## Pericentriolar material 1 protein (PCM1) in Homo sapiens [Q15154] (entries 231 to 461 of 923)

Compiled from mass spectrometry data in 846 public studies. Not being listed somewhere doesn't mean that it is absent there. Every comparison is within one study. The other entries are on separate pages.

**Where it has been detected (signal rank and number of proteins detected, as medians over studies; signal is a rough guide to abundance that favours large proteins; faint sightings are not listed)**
- DU145 cells	no. 2100 of 6200 (2 studies, 2000 to 2300)
- MO3.13 cells	no. 1400 of 2600 (2 studies, 660 to 2100)
- THP-1 cells (Homo sapiens with Mycobacterium marinum)	no. 1500 of 3100 (1 study)
- AC16 cells (Homo sapiens with Severe acute respiratory syndrome coronavirus 2)	no. 1800 of 4400 (1 study)
- cancer-associated fibroblasts	no. 2200 of 6700 (2 studies, 2000 to 2400)
- MFM223 and MDA-MB-231 cells	no. 2300 of 6900 (1 study)
- iPSC-derived cardiomyocytes	no. 2500 of 8500 (2 studies, 2100 to 3000)
- VM-Cub-1 cells	no. 1300 of 2400 (1 study)
- BJ-5ta cells	no. 2200 of 6400 (1 study)
- H441 cells	no. 2400 of 7700 (2 studies, 2000 to 2900)
- colon cancer cells	no. 2200 of 6100 (1 study)
- adrenal gland	no. 2300 of 6900 (2 studies, 1400 to 3200)
- DKFZ-BT66 cells	no. 2100 of 5700 (1 study)
- MelJuSo cells	no. 2300 of 6700 (1 study)
- CD4+ T cells	no. 2500 of 7700 (2 studies, 1700 to 3200)
- HFE145 cells	no. 1400 of 2400 (1 study)
- cervical squamous cell carcinoma cells	no. 2200 of 6300 (1 study)
- Ramos cells	no. 2300 of 6600 (3 studies, 2200 to 2600)
- HUVEC	no. 2600 of 8500 (3 studies, 1700 to 3900)
- Hs 578T cells	no. 2100 of 5600 (2 studies, 1900 to 2400)
- neural stem cells	no. 2600 of 8400 (2 studies, 2300 to 2900)
- MAST109 cells	no. 2700 of 8700 (1 study)
- tumor pericytes	no. 2100 of 5600 (1 study)
- CuFi-5 cells	no. 1700 of 3700 (1 study)
- AML cells	no. 2200 of 5800 (4 studies, 480 to 3300)
- A375 cells	no. 2200 of 6100 (11 studies, middle half 2000 to 2700)
- ventricular zone	no. 1500 of 2600 (1 study)
- pleura	no. 2100 of 5500 (1 study)
- SiHa cells (Homo sapiens with Human papillomavirus type 16)	no. 1800 of 3900 (1 study)
- KM12SM cells	no. 2300 of 6700 (1 study)
- WM-266-4 cells	no. 1400 of 2500 (1 study)
- liver spheroids	no. 2200 of 5900 (1 study)
- iPS cells	no. 2500 of 7100 (2 studies, 2400 to 2500)
- MDA-MB-231 cells	no. 2200 of 5600 (25 studies, middle half 1500 to 2500)
- DLD-1 cells	no. 1800 of 3800 (9 studies, middle half 1500 to 2200)
- valve interstitial cells	no. 2600 of 7600 (1 study)
- CHME3 cells	no. 1800 of 3800 (1 study)
- LM3 cells	no. 2100 of 5300 (1 study)
- pluripotent stem cell-derived neurons	no. 1900 of 4100 (1 study)
- A375R cells	no. 2200 of 5600 (1 study)
- aortic smooth muscle cells	no. 2100 of 5300 (1 study)
- brainstem organoids	no. 1600 of 3000 (1 study)
- HEL cells	no. 2200 of 5500 (1 study)
- peripheral blood mononuclear cells	no. 2300 of 6100 (2 studies, 2200 to 2400)
- HepG2 cells	no. 2300 of 6200 (19 studies, middle half 1600 to 2900)
- VL-17A cells	no. 2300 of 6100 (1 study)
- 92-1 cells	no. 1600 of 2900 (1 study)
- neural stem cell spheroids	no. 1500 of 2600 (1 study)
- SK-N-BE(2) cells	no. 2400 of 6600 (2 studies, 1300 to 3600)
- MEG-01 cells	no. 2600 of 7300 (2 studies, 2500 to 2600)
- iPSC-derived myoblasts	no. 2300 of 5700 (1 study)
- NUGC-4 cells	no. 1400 of 2300 (1 study)
- prefrontal cortex	no. 2800 of 8500 (1 study)
- Expi293F cells	no. 1800 of 3400 (1 study)
- pancreatic cancer cells	no. 2400 of 6300 (3 studies, 1900 to 3200)
- BT-474 cells	no. 2300 of 5800 (4 studies, 2000 to 2700)
- A549-ACE2 cells (Homo sapiens with Severe acute respiratory syndrome coronavirus 2)	no. 2300 of 5700 (3 studies, 560 to 2600)
- iPSC-derived cardiac cells	no. 2500 of 6800 (1 study)
- low-density neutrophils	no. 1700 of 3200 (1 study)
- RMG-1 cells	no. 1500 of 2500 (1 study)
- MKN45 cells	no. 1500 of 2400 (1 study)
- A549-ACE2 cells	no. 2300 of 5700 (3 studies, 460 to 2500)
- low-grade serous ovarian carcinoma cell lines	no. 2200 of 5500 (1 study)
- HMC3 cells	no. 2700 of 8100 (2 studies, 2600 to 2900)
- QBI-293 cells	no. 2600 of 7000 (1 study)
- T24 cells	no. 2000 of 4400 (4 studies, 1100 to 2400)
- Burkitt lymphoma tumor	no. 2100 of 4900 (1 study)
- iPSC-derived astrocytes (Homo sapiens with JC polyomavirus)	no. 2700 of 7600 (1 study)
- synovial membrane	no. 2600 of 7000 (1 study)
- HSB-2 cells	no. 1800 of 3300 (1 study)
- bronchial epithelial cells	no. 1900 of 3700 (1 study)
- H1299 cells	no. 2600 of 7300 (3 studies, 2100 to 3400)
- white matter	no. 2600 of 6900 (1 study)
- SUM159PT cells	no. 2300 of 5600 (5 studies, 1200 to 3400)
- bronchoalveolar lavage fluid	no. 2100 of 4600 (1 study)
- SK-OV-3 cells	no. 2000 of 3900 (3 studies, 1300 to 2000)
- SK-MEL-239 cells	no. 2200 of 4700 (1 study)
- pancreatic neuroendocrine neoplasm	no. 2600 of 7000 (1 study)
- patient-derived glioblastoma cells	no. 2000 of 4100 (1 study)
- kidney tubules	no. 2200 of 5000 (1 study)
- acute myeloid leukemia cells	no. 2100 of 4300 (1 study)
- patient-derived tumoroids	no. 2600 of 6600 (1 study)
- MCF-7 cells	no. 2700 of 7200 (15 studies, middle half 2300 to 3800)
- cortical plate	no. 1600 of 2600 (1 study)
- OV231 cells	no. 2700 of 7200 (1 study)
- pluripotent stem cells	no. 2400 of 5600 (1 study)
- kidney tubulointerstitium	no. 2600 of 6800 (1 study)
- HEK293T cells	no. 2500 of 5800 (33 studies, middle half 1900 to 2600)
- peripheral blood AML blasts	no. 2400 of 5500 (1 study)
- induced neurons	no. 2800 of 7600 (3 studies, 1400 to 3200)
- SH-SY5Y cells	no. 2800 of 7500 (12 studies, middle half 1900 to 3100)
- peripheral blood leukemia cells	no. 2400 of 5600 (3 studies, 2200 to 2600)
- mammary epithelial and breast cancer cell lines	no. 2100 of 4300 (1 study)
- breast cell lines	no. 1600 of 2300 (1 study)
- Calu-3 cells (Homo sapiens with Severe acute respiratory syndrome coronavirus 2)	no. 2800 of 7400 (3 studies, 1800 to 3500)
- RPTEC/TERT1 cells	no. 2100 of 4000 (1 study)
- cardiac organoids	no. 2400 of 5100 (2 studies, 1300 to 3400)
- HBLAK cells	no. 1600 of 2400 (1 study)
- lymphoma cell lines	no. 3200 of 9100 (1 study)
- monocyte-derived macrophages	no. 2500 of 5800 (4 studies, 2200 to 3700)
- EBC-1 cells	no. 2300 of 5000 (2 studies, 1600 to 3100)
- pancreatic tumor	no. 3000 of 8200 (2 studies, 2100 to 4000)
- blastocyst	no. 2500 of 5800 (1 study)
- SK-BR-3 cells	no. 2500 of 5700 (2 studies, 2300 to 2700)
- H460 cells	no. 2700 of 6500 (1 study)
- sperm	no. 2400 of 5000 (3 studies, 1300 to 3300)
- iPSC-derived dopaminergic neurons	no. 3100 of 8800 (1 study)
- liver sinusoidal endothelial cells	no. 2800 of 6800 (1 study)
- differentiated neurons	no. 1900 of 3200 (1 study)
- lung	no. 2800 of 6700 (4 studies, 1600 to 3300)
- ACHN cells	no. 2000 of 3400 (1 study)
- Calu-3 cells	no. 3000 of 7400 (2 studies, 2800 to 3100)
- DAOY cells	no. 2900 of 7000 (1 study)
- A549-ACE2 cells (Homo sapiens with Severe acute respiratory syndrome-related coronavirus)	no. 2600 of 5700 (1 study)
- A1847 cells	no. 2300 of 4400 (1 study)
- RPE1 cells	no. 2300 of 4600 (3 studies, 1900 to 3200)
- HT-29 cells	no. 3200 of 8300 (4 studies, 1500 to 5500)
- SW620 cells	no. 2800 of 6700 (4 studies, 1400 to 4500)
- U251 cells	no. 2600 of 5400 (3 studies, 2400 to 4600)
- SeAx cells	no. 2000 of 3500 (1 study)
- HFFF-TERT fibroblasts (Homo sapiens with human cytomegalovirus)	no. 2600 of 5800 (1 study)
- glioblastoma cells	no. 2900 of 6800 (4 studies, 810 to 4200)
- MIA PaCa-2 cells	no. 2700 of 6100 (7 studies, 830 to 4200)
- DKFZ-BT40 cells	no. 2600 of 5600 (1 study)
- Huh7 xenograft tumor (Homo sapiens with Mus musculus)	no. 2300 of 4400 (1 study)
- T cells	no. 2400 of 4400 (3 studies, 2100 to 3600)
- dentate gyrus	no. 2500 of 4900 (1 study)
- Patu-T cells	no. 1900 of 2800 (1 study)
- metastatic pancreatic ductal adenocarcinoma tumor	no. 3000 of 7000 (1 study)
- BE(2)-C cells	no. 3100 of 7400 (1 study)
- luminal progenitor cells	no. 2800 of 5800 (1 study)
- trophectoderm-like cells	no. 3400 of 8600 (1 study)
- LS174T cells	no. 2500 of 4700 (2 studies, 1600 to 3400)
- trophoblast stem cells	no. 2400 of 4400 (1 study)
- iPSC-derived cardioids	no. 2500 of 4600 (1 study)
- PNT1A cells	no. 2600 of 5300 (1 study)
- skull	no. 2600 of 5100 (1 study)
- Capan-2 cells	no. 2500 of 4900 (1 study)
- peripheral blood leukocytes	no. 2300 of 4100 (1 study)
- U2OS cells	no. 3000 of 6700 (11 studies, middle half 2500 to 3100)
- monocyte-derived mature dendritic cells (Homo sapiens with Human alphaherpesvirus 1)	no. 2300 of 3900 (1 study)
- EGI-1 cells	no. 2800 of 5800 (1 study)
- activated CD4+ T cells	no. 2200 of 3400 (1 study)
- lentoid bodies	no. 3400 of 8700 (1 study)
- HFF-1 cells (Homo sapiens with Human betaherpesvirus 5)	no. 2600 of 5100 (1 study)
- HK-2 cells (Homo sapiens with Severe acute respiratory syndrome coronavirus 2)	no. 2400 of 4300 (1 study)
- cholangiocytes	no. 3200 of 7500 (1 study)
- dermal lymphatic endothelial cells	no. 2500 of 4600 (1 study)
- glioblastoma stem cells	no. 2200 of 3400 (1 study)
- pelvis bone marrow	no. 2800 of 5500 (1 study)
- induced hepatocytes	no. 2900 of 5900 (1 study)
- cortical organoids	no. 2800 of 5400 (2 studies, 1900 to 3700)
- A431 cells	no. 3400 of 8000 (2 studies, 3300 to 3500)
- iPSC-derived macrophages	no. 2600 of 4500 (4 studies, 1500 to 3600)
- dermal fibroblasts	no. 2900 of 5900 (3 studies, 2100 to 2900)
- adipose-derived stem cells	no. 2100 of 3100 (1 study)
- JHOC-5 cells	no. 3200 of 6900 (2 studies, 2700 to 3600)
- brain microvascular endothelial cells	no. 2700 of 5100 (4 studies, 2700 to 3100)
- breast	no. 2900 of 5900 (1 study)
- skin	no. 2600 of 4500 (2 studies)
- SNU-387 cells	no. 3000 of 6300 (2 studies, 1600 to 4500)
- induced regulatory T cells	no. 2300 of 3500 (1 study)
- iPSC-derived neurons	no. 3200 of 6900 (5 studies, 2300 to 5100)
- liver	no. 3000 of 6000 (5 studies, 2100 to 4500)
- prostate cancer cells	no. 3500 of 8400 (2 studies, 3400 to 3600)
- OECM-1 cells	no. 3200 of 6700 (1 study)
- 2-cell embryo	no. 3000 of 6100 (1 study)
- MCF10A cells	no. 3100 of 6300 (7 studies, 1700 to 4300)
- AMO-1 cells	no. 2400 of 3900 (2 studies, 1500 to 3400)
- OPM-2 cells	no. 3500 of 8100 (1 study)
- skeletal muscle	no. 2600 of 4400 (4 studies, 930 to 3100)
- melanoma	no. 3300 of 7400 (2 studies, 3100 to 3600)
- breast tumor	no. 2700 of 4600 (3 studies, 530 to 2900)
- dermal microvascular endothelial cells	no. 3200 of 6700 (2 studies, 2700 to 3700)
- HSC-6 cells	no. 2200 of 3200 (1 study)
- iPSC-derived podocytes	no. 2300 of 3400 (1 study)
- cerebral organoids	no. 3200 of 6500 (6 studies, 2300 to 3900)
- HPNE cells	no. 2800 of 4900 (1 study)
- colon organoids	no. 3400 of 7500 (1 study)
- SCC61 cells	no. 2300 of 3300 (1 study)
- HPAF-II cells	no. 2800 of 4900 (1 study)
- skin fibroblasts	no. 2600 of 4100 (3 studies, 1400 to 4200)
- macrophages	no. 2500 of 3900 (1 study)
- vertebra	no. 3100 of 5700 (1 study)
- C3A cells	no. 2400 of 3400 (1 study)
- iPSC-derived cardiomyocyte differentiation culture	no. 2700 of 4400 (1 study)
- H4 neuroglioma cells	no. 2400 of 3500 (1 study)
- kidney organoids	no. 2400 of 3400 (1 study)
- urothelial tumoroids	no. 2500 of 3800 (1 study)
- head and neck squamous cell carcinoma tumor	no. 3900 of 9200 (1 study)
- VCaP cells	no. 3500 of 7100 (1 study)
- bladder cancer cell lines	no. 2900 of 4900 (1 study)
- ChiPS4 cells	no. 2600 of 3900 (1 study)
- left ventricle	no. 3200 of 6200 (3 studies, 3100 to 3800)
- kidney cortex	no. 3200 of 6200 (1 study)
- brain endothelial cells	no. 3800 of 8500 (1 study)
- iPSC-derived microglia	no. 3400 of 6700 (2 studies, 2400 to 4400)
- Caco-2 cells (Homo sapiens with Severe acute respiratory syndrome coronavirus 2)	no. 2900 of 5100 (4 studies, 1900 to 3800)
- iPSC-derived astrocytes	no. 3400 of 6900 (3 studies, 3000 to 3500)
- tonsil	no. 2900 of 5000 (1 study)
- stem cell-derived islets	no. 2800 of 4700 (1 study)
- LP-1 cells	no. 3800 of 8100 (1 study)
- cultured adipocytes	no. 3200 of 6000 (1 study)
- aortic endothelial cells	no. 3900 of 8600 (1 study)
- pancreatic stellate cells	no. 2800 of 4200 (1 study)
- germinal vesicle oocytes	no. 3300 of 6000 (1 study)
- SK-MEL-147 cells	no. 3800 of 8000 (1 study)
- pelvis	no. 3100 of 5400 (1 study)
- transplanted colon organoids	no. 2900 of 4700 (1 study)
- synovial fibroblasts	no. 2700 of 4100 (2 studies, 1300 to 4100)
- NCI-H1975 cells	no. 3800 of 7900 (1 study)
- Huh1 cells	no. 3300 of 5900 (2 studies, 2000 to 4500)
- KCNR cells	no. 4000 of 8700 (1 study)
- HFF-1 cells	no. 3100 of 5400 (3 studies, 2400 to 3600)
- brain organoids (Homo sapiens with Oropouche virus)	no. 3100 of 5200 (1 study)
- prostate cancer organoids	no. 3600 of 7100 (1 study)
- vertebra bone marrow	no. 3200 of 5400 (1 study)
- PC-3 cells	no. 3700 of 7200 (6 studies, 490 to 5300)
- endothelial cells	no. 2900 of 4300 (1 study)
- kidney endothelial cells	no. 4000 of 8500 (1 study)
- skin tumor	no. 3500 of 6500 (1 study)
- kidney	no. 3500 of 6400 (1 study)
- MUTZ-3 cells	no. 2800 of 4200 (1 study)
- HEK293A cells	no. 2900 of 4400 (1 study)
- GP2d cells	no. 3400 of 6200 (1 study)
- colon goblet cells	no. 3600 of 6800 (1 study)
- medulloblastoma	no. 3900 of 7700 (2 studies, 2900 to 4900)
- left atrium	no. 3200 of 5300 (1 study)
- PEO1 cells	no. 3500 of 6300 (1 study)
- Caco-2 cells	no. 3500 of 5900 (2 studies, 3100 to 3800)
- lung endothelial cells	no. 4100 of 8500 (1 study)